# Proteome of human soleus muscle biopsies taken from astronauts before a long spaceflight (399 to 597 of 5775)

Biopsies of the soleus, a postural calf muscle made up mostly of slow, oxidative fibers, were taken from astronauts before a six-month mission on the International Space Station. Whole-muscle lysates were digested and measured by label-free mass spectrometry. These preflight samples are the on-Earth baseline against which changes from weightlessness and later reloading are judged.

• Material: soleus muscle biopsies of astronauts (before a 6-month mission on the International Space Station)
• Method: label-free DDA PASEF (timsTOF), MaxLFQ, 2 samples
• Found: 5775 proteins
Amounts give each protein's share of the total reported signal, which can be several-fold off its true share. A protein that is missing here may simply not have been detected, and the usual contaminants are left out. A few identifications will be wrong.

| gene | description | share (ppm) | found in |
| --- | --- | --- | --- |
| H1-4/H1-3 | Histone H1.4 | 340 | 1/2 |
| COQ3 | Ubiquinone biosynthesis O-methyltransferase, mitochondrial | 340 | 2/2 |
| SYNPO | Synaptopodin | 340 | 2/2 |
| LMNB2 | Lamin-B2 | 330 | 2/2 |
| ST13/ST13P5/ST13P4 | Hsc70-interacting protein | 330 | 2/2 |
| MYH7B | Myosin-7B | 330 | 2/2 |
| PDIA6 | Protein disulfide-isomerase A6 | 330 | 2/2 |
| ALDH1A1 | Aldehyde dehydrogenase 1A1 | 330 | 2/2 |
| LRP1 | Prolow-density lipoprotein receptor-related protein 1 | 330 | 2/2 |
| MGST3 | Glutathione S-transferase 3, mitochondrial | 330 | 2/2 |
| HIGD1A | HIG1 domain family member 1A, mitochondrial | 330 | 2/2 |
| IPO8 | Importin-8 | 330 | 2/2 |
| TTR | Transthyretin | 330 | 2/2 |
| DGAT1 | Diacylglycerol O-acyltransferase 1 | 330 | 2/2 |
| CCDC124 | Coiled-coil domain-containing protein 124 | 320 | 2/2 |
| SPRYD7 | SPRY domain-containing protein 7 | 320 | 2/2 |
| HELZ | Probable helicase with zinc finger domain | 320 | 2/2 |
| SAFB | Scaffold attachment factor B1 | 320 | 2/2 |
| HHATL | Protein-cysteine N-palmitoyltransferase HHAT-like protein | 320 | 2/2 |
| PRKAR2A | cAMP-dependent protein kinase type II-alpha regulatory subunit | 320 | 2/2 |
| SUCLG2 | Succinate--CoA ligase [GDP-forming] subunit beta, mitochondrial | 320 | 2/2 |
| DFFA | DNA fragmentation factor subunit alpha | 320 | 2/2 |
| MICAL1 | [F-actin]-monooxygenase MICAL1 | 320 | 1/2 |
| VCL | Vinculin | 320 | 2/2 |
| WIZ | Protein Wiz | 310 | 2/2 |
| PHB2 | Prohibitin-2 | 310 | 2/2 |
| AHSG | Alpha-2-HS-glycoprotein | 310 | 2/2 |
| HSP90B1 | Endoplasmin | 310 | 2/2 |
| NCDN | Neurochondrin | 310 | 1/2 |
| SENP1 | Sentrin-specific protease 1 | 310 | 1/2 |
| NIPBL | Nipped-B-like protein | 310 | 2/2 |
| SP100 | Nuclear autoantigen Sp-100 | 310 | 2/2 |
| ATP1A2 | Sodium/potassium-transporting ATPase subunit alpha-2 | 300 | 2/2 |
| HAGH | Hydroxyacylglutathione hydrolase, mitochondrial | 300 | 2/2 |
| ARHGEF6 | Rho guanine nucleotide exchange factor 6 | 300 | 2/2 |
| USP14 | Ubiquitin carboxyl-terminal hydrolase 14 | 300 | 2/2 |
| NDUFB7 | NADH dehydrogenase [ubiquinone] 1 beta subcomplex subunit 7 | 300 | 2/2 |
| FUNDC2 | FUN14 domain-containing protein 2 | 300 | 2/2 |
| AIFM1 | Apoptosis-inducing factor 1, mitochondrial | 300 | 2/2 |
| ACOT1 | Acyl-coenzyme A thioesterase 1 | 300 | 2/2 |
| INTS9 | Integrator complex subunit 9 | 300 | 1/2 |
| NOP9 | Nucleolar protein 9 | 300 | 2/2 |
| OSBPL9 | Oxysterol-binding protein-related protein 9 | 300 | 2/2 |
| EPB41L2 | Band 4.1-like protein 2 | 300 | 2/2 |
| C15orf40 | UPF0235 protein C15orf40 | 300 | 1/2 |
| RPLP2 | Large ribosomal subunit protein P2 | 300 | 2/2 |
| SLC39A6 | Zinc transporter ZIP6 | 300 | 2/2 |
| CCT7 | T-complex protein 1 subunit eta | 300 | 2/2 |
| MYO1E | Unconventional myosin-Ie | 290 | 2/2 |
| SMPD4 | Sphingomyelin phosphodiesterase 4 | 290 | 2/2 |
| HSPE1 | 10 kDa heat shock protein, mitochondrial | 290 | 2/2 |
| POLR1C | DNA-directed RNA polymerases I and III subunit RPAC1 | 290 | 2/2 |
| SMPX | Small muscular protein | 290 | 2/2 |
| RUFY2 | RUN and FYVE domain-containing protein 2 | 290 | 2/2 |
| CNDP2 | Cytosolic non-specific dipeptidase | 290 | 2/2 |
| PREP | Prolyl endopeptidase | 290 | 2/2 |
| EEF1B2 | Elongation factor 1-beta | 290 | 2/2 |
| ALDH2 | Aldehyde dehydrogenase, mitochondrial | 290 | 2/2 |
| MACROD1 | ADP-ribose glycohydrolase MACROD1 | 290 | 2/2 |
| MACF1 | Microtubule actin crosslinking factor 1 | 290 | 2/2 |
| EHD2 | EH domain-containing protein 2 | 290 | 2/2 |
| GPT | Alanine aminotransferase 1 | 290 | 2/2 |
| VCP | Transitional endoplasmic reticulum ATPase | 290 | 2/2 |
| PDE4DIP | Myomegalin | 290 | 2/2 |
| NACA | Nascent polypeptide-associated complex subunit alpha, muscle-specific form | 290 | 2/2 |
| ACTN1 | Alpha-actinin-1 | 290 | 2/2 |
| RFTN1 | Raftlin | 290 | 2/2 |
| LTF | Lactotransferrin | 290 | 2/2 |
| EPHA6/EPHA7 | Ephrin type-A receptor 6 | 280 | 1/2 |
| DIABLO | Diablo IAP-binding mitochondrial protein | 280 | 2/2 |
| EEF1D | Elongation factor 1-delta | 280 | 2/2 |
| MEX3C | RNA-binding E3 ubiquitin-protein ligase MEX3C | 280 | 2/2 |
| AOX1 | Aldehyde oxidase | 280 | 2/2 |
| NDUFB4 | NADH dehydrogenase [ubiquinone] 1 beta subcomplex subunit 4 | 280 | 2/2 |
| SNAP29 | Synaptosomal-associated protein 29 | 280 | 2/2 |
| GNL3 | Guanine nucleotide-binding protein-like 3 | 280 | 2/2 |
| KTN1 | Kinectin | 280 | 2/2 |
| ACTN3 | Alpha-actinin-3 | 280 | 2/2 |
| MT-CO3 | Cytochrome c oxidase subunit 3 | 280 | 2/2 |
| MYOF | Myoferlin | 280 | 2/2 |
| SACS | Sacsin | 280 | 2/2 |
| MAOB | Amine oxidase [flavin-containing] B | 280 | 2/2 |
| TJAP1 | Tight junction-associated protein 1 | 280 | 2/2 |
| TUBB | Tubulin beta chain | 280 | 2/2 |
| LPCAT3 | Lysophospholipid acyltransferase 5 | 280 | 2/2 |
| YWHAB | 14-3-3 protein beta/alpha | 280 | 2/2 |
| TARS2 | Threonine--tRNA ligase, mitochondrial | 270 | 1/2 |
| YBX3 | Y-box-binding protein 3 | 270 | 2/2 |
| GOLGB1 | Golgin subfamily B member 1 | 270 | 2/2 |
| SKIC3 | Superkiller complex protein 3 | 270 | 2/2 |
| EIF5A/EIF5AL1 | Eukaryotic translation initiation factor 5A-1 | 270 | 2/2 |
| OXA1L | Mitochondrial inner membrane protein OXA1L | 270 | 2/2 |
| IDH3A | Isocitrate dehydrogenase [NAD] subunit alpha, mitochondrial | 270 | 2/2 |
| NDUFC2/NDUFC2-KCTD14 | NADH dehydrogenase [ubiquinone] 1 subunit C2 | 270 | 2/2 |
| S100A9 | Protein S100-A9 | 270 | 2/2 |
| USP7 | Ubiquitin carboxyl-terminal hydrolase 7 | 270 | 2/2 |
| DHX38 | Pre-mRNA-splicing factor ATP-dependent RNA helicase PRP16 | 270 | 2/2 |
| LYSMD3 | LysM and putative peptidoglycan-binding domain-containing protein 3 | 270 | 2/2 |
| EMB | Embigin | 270 | 1/2 |
| PLIN3 | Perilipin-3 | 270 | 2/2 |
| ADAMTSL1 | ADAMTS-like protein 1 | 270 | 2/2 |
| ERMP1 | Endoplasmic reticulum metallopeptidase 1 | 260 | 2/2 |
| HSDL2 | Hydroxysteroid dehydrogenase-like protein 2 | 260 | 2/2 |
| ZC3H4 | Zinc finger CCCH domain-containing protein 4 | 260 | 1/2 |
| WDR36 | WD repeat-containing protein 36 | 260 | 2/2 |
| PNPLA6 | Patatin-like phospholipase domain-containing protein 6 | 260 | 2/2 |
| COX6B1 | Cytochrome c oxidase subunit 6B1 | 260 | 2/2 |
| PRDX5 | Peroxiredoxin-5, mitochondrial | 260 | 2/2 |
| TFRC | Transferrin receptor protein 1 | 260 | 2/2 |
| TRDN | Triadin | 260 | 2/2 |
| TAGLN2 | Transgelin-2 | 260 | 2/2 |
| NDUFA12 | NADH dehydrogenase [ubiquinone] 1 alpha subcomplex subunit 12 | 260 | 2/2 |
| NPEPPS | Puromycin-sensitive aminopeptidase | 260 | 2/2 |
| ALDH1B1 | Aldehyde dehydrogenase X, mitochondrial | 260 | 2/2 |
| GCC2 | GRIP and coiled-coil domain-containing protein 2 | 260 | 2/2 |
| IGLC2/IGLC3/IGLC6 | Immunoglobulin lambda constant 2 | 250 | 2/2 |
| SLC25A12 | Electrogenic aspartate/glutamate antiporter SLC25A12, mitochondrial | 250 | 2/2 |
| ATP6V1A | V-type proton ATPase catalytic subunit A | 250 | 2/2 |
| CHSY1 | Chondroitin sulfate synthase 1 | 250 | 2/2 |
| MYO9B | Unconventional myosin-IXb | 250 | 2/2 |
| GSR | Glutathione reductase, mitochondrial | 250 | 2/2 |
| CAPNS1 | Calpain small subunit 1 | 250 | 2/2 |
| PDLIM1 | PDZ and LIM domain protein 1 | 250 | 2/2 |
| UCHL3 | Ubiquitin carboxyl-terminal hydrolase isozyme L3 | 250 | 2/2 |
| AHNAK2 | Protein AHNAK2 | 250 | 2/2 |
| COQ6 | Ubiquinone biosynthesis monooxygenase COQ6, mitochondrial | 250 | 2/2 |
| DYNC1H1 | Cytoplasmic dynein 1 heavy chain 1 | 250 | 2/2 |
| PHF3 | PHD finger protein 3 | 250 | 2/2 |
| XRN1 | 5'-3' exoribonuclease 1 | 250 | 2/2 |
| MTFR1 | Mitochondrial fission regulator 1 | 250 | 1/2 |
| ANXA7 | Annexin A7 | 250 | 2/2 |
| TIMM13 | Mitochondrial import inner membrane translocase subunit Tim13 | 250 | 2/2 |
| LRRC58 | Leucine-rich repeat-containing protein 58 | 250 | 1/2 |
| QDPR | Dihydropteridine reductase | 250 | 2/2 |
| CYB5R3 | NADH-cytochrome b5 reductase 3 | 240 | 2/2 |
| FIS1 | Mitochondrial fission 1 protein | 240 | 2/2 |
| UBA1 | Ubiquitin-like modifier-activating enzyme 1 | 240 | 2/2 |
| GRIPAP1 | GRIP1-associated protein 1 | 240 | 2/2 |
| KIF5B | Kinesin-1 heavy chain | 240 | 2/2 |
| DUSP3 | Dual specificity protein phosphatase 3 | 240 | 2/2 |
| MYBPC2 | Myosin-binding protein C, fast-type | 240 | 2/2 |
| NDUFS7 | NADH dehydrogenase [ubiquinone] iron-sulfur protein 7, mitochondrial | 240 | 2/2 |
| PPP1R7 | Protein phosphatase 1 regulatory subunit 7 | 240 | 2/2 |
| PA2G4 | Proliferation-associated protein 2G4 | 240 | 2/2 |
| CMBL | Carboxymethylenebutenolidase homolog | 240 | 2/2 |
| SPTAN1 | Spectrin alpha chain, non-erythrocytic 1 | 240 | 2/2 |
| SYNM | Synemin | 240 | 2/2 |
| CANX | Calnexin | 240 | 2/2 |
| SERPINB6 | Serpin B6 | 240 | 2/2 |
| THEM4 | Acyl-coenzyme A thioesterase THEM4 | 240 | 2/2 |
| HSP90AB2P | Putative heat shock protein HSP 90-beta 2 | 230 | 2/2 |
| NDUFB11 | NADH dehydrogenase [ubiquinone] 1 beta subcomplex subunit 11, mitochondrial | 230 | 2/2 |
| EIF4G3 | Eukaryotic translation initiation factor 4 gamma 3 | 230 | 2/2 |
| DYNLL1/DYNLL2 | Dynein light chain 1, cytoplasmic | 230 | 2/2 |
| EEF2 | Elongation factor 2 | 230 | 2/2 |
| NRP1 | Neuropilin-1 | 230 | 2/2 |
| STIP1 | Stress-induced-phosphoprotein 1 | 230 | 2/2 |
| TST | Thiosulfate sulfurtransferase | 230 | 2/2 |
| EIF4B | Eukaryotic translation initiation factor 4B | 230 | 2/2 |
| DMD | Dystrophin | 230 | 2/2 |
| GOLGA1 | Golgin subfamily A member 1 | 230 | 2/2 |
| PLAA | Phospholipase A-2-activating protein | 230 | 2/2 |
| NDUFA9 | NADH dehydrogenase [ubiquinone] 1 alpha subcomplex subunit 9, mitochondrial | 230 | 2/2 |
| MXRA8 | Matrix remodeling-associated protein 8 | 230 | 2/2 |
| CLN3 | Battenin | 230 | 2/2 |
| HSP90AA1 | Heat shock protein HSP 90-alpha | 230 | 2/2 |
| CFL1 | Cofilin-1 | 230 | 2/2 |
| CAPZA1 | F-actin-capping protein subunit alpha-1 | 230 | 2/2 |
| OTUB1 | Ubiquitin thioesterase OTUB1 | 230 | 2/2 |
| BZW2 | eIF5-mimic protein 1 | 220 | 2/2 |
| TPD52L2 | Tumor protein D54 | 220 | 2/2 |
| FLNA | Filamin-A | 220 | 2/2 |
| XIRP1 | Xin actin-binding repeat-containing protein 1 | 220 | 2/2 |
| NUP153 | Nuclear pore complex protein Nup153 | 220 | 2/2 |
| BLTP3B | Bridge-like lipid transfer protein family member 3B | 220 | 2/2 |
| CES1 | Liver carboxylesterase 1 | 220 | 2/2 |
| CLIP2 | CAP-Gly domain-containing linker protein 2 | 220 | 2/2 |
| OPLAH | 5-oxoprolinase | 220 | 2/2 |
| PFN1 | Profilin-1 | 220 | 2/2 |
| BCL2L13 | Bcl-2-like protein 13 | 220 | 2/2 |
| CAST | Calpastatin | 220 | 2/2 |
| RTCB | RNA-splicing ligase RtcB homolog | 220 | 2/2 |
| CAND2 | Cullin-associated NEDD8-dissociated protein 2 | 220 | 2/2 |
| DOCK11 | Dedicator of cytokinesis protein 11 | 220 | 2/2 |
| FXR2 | RNA-binding protein FXR2 | 220 | 2/2 |
| NDUFA8 | NADH dehydrogenase [ubiquinone] 1 alpha subcomplex subunit 8 | 220 | 2/2 |
| DCTN2 | Dynactin subunit 2 | 220 | 2/2 |
| CLEC11A | C-type lectin domain family 11 member A | 220 | 1/2 |
| UCHL1 | Ubiquitin carboxyl-terminal hydrolase isozyme L1 | 220 | 2/2 |
| RAB10 | Ras-related protein Rab-10 | 220 | 2/2 |
| NDUFA6 | NADH dehydrogenase [ubiquinone] 1 alpha subcomplex subunit 6 | 220 | 2/2 |
| AKR1C3 | Aldo-keto reductase family 1 member C3 | 220 | 2/2 |
| KLHL40 | Kelch-like protein 40 | 220 | 2/2 |
| PEX5 | Peroxisomal targeting signal 1 receptor | 220 | 2/2 |
| LARP1 | La-related protein 1 | 220 | 2/2 |
| MYH6 | Myosin-6 | 220 | 2/2 |
| BCL2L12 | Bcl-2-like protein 12 | 220 | 2/2 |
| ESYT1 | Extended synaptotagmin-1 | 220 | 2/2 |
| APEX1 | DNA repair nuclease/redox regulator APEX1 | 220 | 2/2 |